Ptpn14, Tyrosine-protein phosphatase non-receptor type 14 in Mus musculus [Q62130]

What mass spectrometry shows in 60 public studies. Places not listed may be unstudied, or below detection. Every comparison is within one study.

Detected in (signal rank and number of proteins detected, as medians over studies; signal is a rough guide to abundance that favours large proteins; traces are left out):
• glomeruli: #960 of 9700 (1 study)
• podocytes: #750 of 5500 (2 studies, 490 to 1000)
• cardiac outflow tract: #1300 of 6200 (1 study)
• kidney glomerulus: #2000 of 8800 (1 study)
• glomerulus: #2000 of 6100 (3 studies, 1800 to 2300)
• C2C12 cells: #2500 of 7200 (1 study)
• mIMCD-3 cells: #2100 of 5100 (2 studies, 1600 to 2600)
• MH22a cells: #2800 of 6300 (1 study)
• cancer-associated fibroblasts: #2700 of 5500 (1 study)
• B16-F10 cells: #3300 of 7400 (1 study)
• muscle stem cells: #3300 of 6900 (1 study)
• bEnd.3 cells: #3000 of 5300 (2 studies, 2600 to 3400)
• fibroblasts: #3900 of 7900 (1 study)
• embryonic fibroblasts: #3900 of 7700 (7 studies, 2500 to 4600)
• NIH-3T3 cells: #3600 of 6800 (3 studies, 2800 to 3900)
• lung fibroblasts: #3900 of 7100 (1 study)
• ML-1 cells: #3900 of 7000 (1 study)
• gastruloids: #3500 of 5500 (1 study)
• CD8+ T cells: #4200 of 7700 (1 study)
• posterior presomitic mesoderm: #4200 of 7400 (1 study)
• lung: #4000 of 7000 (7 studies, 3100 to 5000)
• spinal cord neural stem cells: #3700 of 5400 (1 study)
• anterior presomitic mesoderm: #4400 of 7500 (1 study)
• tenocytes: #4200 of 6200 (1 study)
• somites: #4600 of 7500 (1 study)
• brain endothelial cells: #4800 of 7200 (1 study)
• kidney: #4900 of 7400 (3 studies, 3300 to 5500)
• subcutaneous adipose tissue: #5400 of 8700 (1 study)
• visceral adipose tissue: #5700 of 8700 (1 study)
• thoracic aorta: #5500 of 7900 (1 study)

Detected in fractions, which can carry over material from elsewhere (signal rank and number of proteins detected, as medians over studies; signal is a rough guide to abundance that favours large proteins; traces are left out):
• brain endothelial cells, extracellular vesicles: #1400 of 4900 (1 study)
• C2C12 cells, cytoplasm: #1900 of 6900 (1 study)

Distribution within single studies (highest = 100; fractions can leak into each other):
• podocytes 100, mesangial cells 6, glomerular endothelial cells 4

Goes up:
• 72 h of epiblast-like cell induction vs untreated, in mouse embryonic stem cells (E14TG2a) differentiated towards epiblast-like cells: 11x (n=4)
• ethanol vs untreated, in wild-type cells, in mouse kidney medullary (KM) cells: quantified only in WT EtOH (n=3)

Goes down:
• catalytic-mutant LSD1 (A540E/K662A) rescue vs Lsd1 knockout, in mouse CCE embryonic stem cells: 1.5x (n=4)
• Mettl9 knockout vs wild type, in neural stem cells differentiated in culture from mouse E14 embryonic stem cells: 1.5x (n=3)
• Pkp2 conditional knockout vs control, in right ventricle of mice: 1.3x (n=5)

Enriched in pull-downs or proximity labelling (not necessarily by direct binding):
• PSD95 intrabody-TurboID vs control TurboID, AppNL-G-F mice, 1 month, in biotinylated proteins captured from hippocampal CA1 pyramidal neurons of mice: quantified only in APP 1m PSD95 (n=4)
• PSD95 intrabody-TurboID vs control TurboID, AppNL-G-F mice, 6 months, in biotinylated proteins captured from hippocampal CA1 pyramidal neurons of mice: quantified only in APP 6m PSD95 (n=4)
• PSD95-TurboID in stratum oriens vs control TurboID, in biotinylated proteins captured from hippocampal CA1 of mice: quantified only in Stratum oriens (n=4)
• PSD95-TurboID in stratum radiatum vs control TurboID, in biotinylated proteins captured from hippocampal CA1 of mice: quantified only in Stratum radiatum (n=4)
• 3XFLAG-YAP pull-down vs 3XFLAG-Ruby pull-down, in anti-FLAG pull-downs from conditionally immortalized mouse podocytes (hsMPs) expressing 3XFLAG-tagged protein: 190x (n=5)
• KLF5 antibody pull-down vs IgG control, in anti-KLF5 and control IgG immunoprecipitations from mouse trophoblast stem cells: quantified only in TSC KLF5 (n=3)

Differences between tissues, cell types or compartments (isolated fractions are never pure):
• lung vs liver, ZT10, in Mus musculus nuclear extract: 5.5x higher (n=3)
• podocytes vs endothelial cells, in Mus musculus: 23x higher (n=5)

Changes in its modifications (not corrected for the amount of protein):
• S314 phosphorylation (Q62130): chronic insulin vs untreated, both insulin-stimulated, in mouse 3T3-L1 adipocytes differentiated in culture: 2.8x lower (n=4)
• S314 phosphorylation (Q62130): dexamethasone vs untreated, both insulin-stimulated, in mouse 3T3-L1 adipocytes differentiated in culture: 3.4x lower (n=4)
• S314 phosphorylation (Q62130): dexamethasone vs untreated, both unstimulated, in mouse 3T3-L1 adipocytes differentiated in culture: 3.6x lower (n=4)
• S314 phosphorylation (Q62130): TNF vs untreated, both unstimulated, in mouse 3T3-L1 adipocytes differentiated in culture: 2.9x lower (n=4)
• S314 phosphorylation (Q62130): etoposide (0.5 µM, 4 h) vs untreated, in mouse embryonic stem cells grown in SILAC medium: 1.6x higher (n=2)
• S314 phosphorylation (UID46482): 1 Gy X-rays vs unirradiated, 4 h after irradiation, in mouse IB10 embryonic stem cells: 1.6x higher (n=6)
• S486 phosphorylation (Q62130): etoposide (0.5 µM, 4 h) vs untreated, in mouse embryonic stem cells grown in SILAC medium: 1.8x higher (n=2)
• S578 phosphorylation (Q62130): chronic insulin vs untreated, both insulin-stimulated, in mouse 3T3-L1 adipocytes differentiated in culture: 2.6x lower (n=4)
• S578 phosphorylation (Q62130): dexamethasone vs untreated, both insulin-stimulated, in mouse 3T3-L1 adipocytes differentiated in culture: 2.2x lower (n=4)
• S578 phosphorylation (Q62130): TNF vs untreated, both insulin-stimulated, in mouse 3T3-L1 adipocytes differentiated in culture: 1.9x lower (n=4)
• S578 phosphorylation (Q62130): dexamethasone vs untreated, both unstimulated, in mouse 3T3-L1 adipocytes differentiated in culture: 2.1x lower (n=4)
• S578 phosphorylation (Q62130): 30 min of epiblast-like cell induction vs untreated, in mouse embryonic stem cells (E14TG2a) differentiated towards epiblast-like cells: 2.5x lower (n=4)
• S578 phosphorylation (Q62130): 72 h of epiblast-like cell induction vs untreated, in mouse embryonic stem cells (E14TG2a) differentiated towards epiblast-like cells: 3.9x higher (n=4)
• S578 phosphorylation (Q62130): day 3 vs day 1 after plating, Erk1 R84H, in mouse NIH3T3 cell clones stably expressing human Erk1: 5.2x lower (n=3)
• S593 phosphorylation (Q62130): chronic insulin vs untreated, both insulin-stimulated, in mouse 3T3-L1 adipocytes differentiated in culture: 1.9x lower (n=4)
• S593 phosphorylation (Q62130): dexamethasone vs untreated, both unstimulated, in mouse 3T3-L1 adipocytes differentiated in culture: 1.7x lower (n=4)
• S593 phosphorylation (Q62130): 24 h of epiblast-like cell induction vs untreated, in mouse embryonic stem cells (E14TG2a) differentiated towards epiblast-like cells: 2.9x higher (n=4)
• S593 phosphorylation (Q62130): 72 h of epiblast-like cell induction vs untreated, in mouse embryonic stem cells (E14TG2a) differentiated towards epiblast-like cells: 11x higher (n=4)
• S593 phosphorylation (Q62130): etoposide (0.5 µM, 4 h) vs untreated, in mouse embryonic stem cells grown in SILAC medium: 2.3x higher (n=2)
• S593 phosphorylation (Q62130): day 3 vs day 1 after plating, Erk1 R84S, in mouse NIH3T3 cell clones stably expressing human Erk1: 2.5x lower (n=3)
• S594 phosphorylation (Q62130): chronic insulin vs untreated, both insulin-stimulated, in mouse 3T3-L1 adipocytes differentiated in culture: 2x lower (n=4)
• S594 phosphorylation (Q62130): dexamethasone vs untreated, both unstimulated, in mouse 3T3-L1 adipocytes differentiated in culture: 1.7x lower (n=4)
• S594 phosphorylation (Q62130): 24 h of epiblast-like cell induction vs untreated, in mouse embryonic stem cells (E14TG2a) differentiated towards epiblast-like cells: 2.7x higher (n=4)
• S594 phosphorylation (Q62130): 72 h of epiblast-like cell induction vs untreated, in mouse embryonic stem cells (E14TG2a) differentiated towards epiblast-like cells: 11x higher (n=4)
• S594 phosphorylation (Q62130): cisplatin (5 µM, 4 h) vs untreated, in mouse embryonic stem cells grown in SILAC medium: 5.2x lower (n=6)
• S594 phosphorylation (Q62130): etoposide (0.5 µM, 4 h) vs untreated, in mouse embryonic stem cells grown in SILAC medium: 7.2x lower (n=2)
• S594 phosphorylation (Q62130): 32 °C vs 37 °C, both in 350 mOsm/l medium, in quiescent primary lung fibroblasts from mice, grown to confluence in culture: 1.4x higher (n=2)
• S594 phosphorylation (Q62130): Fgfr2 lacking exon 18 fused to Bicc1 vs full-length Fgfr2 fused to Bicc1, in mouse NMuMG mammary epithelial cells stably expressing the indicated construct: 1.6x higher (n=3)
• S620 phosphorylation (Q62130): insulin (100 nM, 10 min) vs no insulin, in control cells, in mouse 3T3-L1 adipocytes differentiated in culture: 2.7x lower (n=6)
• S620 phosphorylation (Q62130): insulin (100 nM, 10 min) vs no insulin, in dexamethasone-treated cells, in mouse 3T3-L1 adipocytes differentiated in culture: 2.5x lower (n=4)
• S620 phosphorylation (Q62130): insulin (100 nM, 10 min) vs no insulin, in MPQ-treated cells, in mouse 3T3-L1 adipocytes differentiated in culture: 3.1x lower (n=4)
• S620 phosphorylation (Q62130): TNF vs untreated, both unstimulated, in mouse 3T3-L1 adipocytes differentiated in culture: 1.7x lower (n=4)
• S620 phosphorylation (Q62130): 72 h of epiblast-like cell induction vs untreated, in mouse embryonic stem cells (E14TG2a) differentiated towards epiblast-like cells: quantified only in 72 h (n=4)
• S620 phosphorylation (Q62130): etoposide (0.5 µM, 4 h) vs untreated, in mouse embryonic stem cells grown in SILAC medium: 2.5x higher (n=2)
• S620 phosphorylation (Q62130): day 3 vs day 1 after plating, Erk1 R84H, in mouse NIH3T3 cell clones stably expressing human Erk1: 3.8x lower (n=3)
• S646 phosphorylation (Q62130): day 3 vs day 1 after plating, Erk1 R84H, in mouse NIH3T3 cell clones stably expressing human Erk1: 5.8x lower (n=3)
• S646 phosphorylation (Q62130): day 3 vs day 1 after plating, Erk1 R84S, in mouse NIH3T3 cell clones stably expressing human Erk1: 2.4x lower (n=3)
• S710 and/or S711 and/or S713 phosphorylation (Q62130): 72 h of epiblast-like cell induction vs untreated, in mouse embryonic stem cells (E14TG2a) differentiated towards epiblast-like cells: 9.8x higher (n=4)
• S762 phosphorylation (Q62130): chronic insulin vs untreated, both insulin-stimulated, in mouse 3T3-L1 adipocytes differentiated in culture: 2x lower (n=4)
• S762 phosphorylation (Q62130): dexamethasone vs untreated, both insulin-stimulated, in mouse 3T3-L1 adipocytes differentiated in culture: 1.9x lower (n=4)
• S762 phosphorylation (Q62130): TNF vs untreated, both unstimulated, in mouse 3T3-L1 adipocytes differentiated in culture: 2.4x lower (n=4)
• S762 phosphorylation (Q62130): 72 h of epiblast-like cell induction vs untreated, in mouse embryonic stem cells (E14TG2a) differentiated towards epiblast-like cells: 7.5x higher (n=4)
• S811 phosphorylation (Q62130): dexamethasone vs untreated, both unstimulated, in mouse 3T3-L1 adipocytes differentiated in culture: 2.1x lower (n=4)
• S811 phosphorylation (Q62130): TNF vs untreated, both unstimulated, in mouse 3T3-L1 adipocytes differentiated in culture: 2.1x lower (n=4)
• S811 phosphorylation (Q62130): etoposide (0.5 µM, 4 h) vs untreated, in mouse embryonic stem cells grown in SILAC medium: 2x higher (n=2)
• S811 phosphorylation (Q62130): 450 mOsm/l medium vs 350 mOsm/l control, both at 37 °C, in quiescent primary lung fibroblasts from mice, grown to confluence in culture: 1.3x higher (n=2)
• S811 phosphorylation (Q62130): BVD-523 vs no inhibitor, Erk1 R84S, day 3, in mouse NIH3T3 cell clones stably expressing human Erk1: 3.2x lower (n=3)
• Y735 phosphotyrosine (Q62130): Fgfr2 lacking exon 18 vs full-length Fgfr2, in mouse NMuMG mammary epithelial cells stably expressing the indicated construct: 2.2x higher (n=3)
• Y754 phosphotyrosine (Q62130): Fgfr2 lacking exon 18 vs full-length Fgfr2, in mouse NMuMG mammary epithelial cells stably expressing the indicated construct: 2x higher (n=3)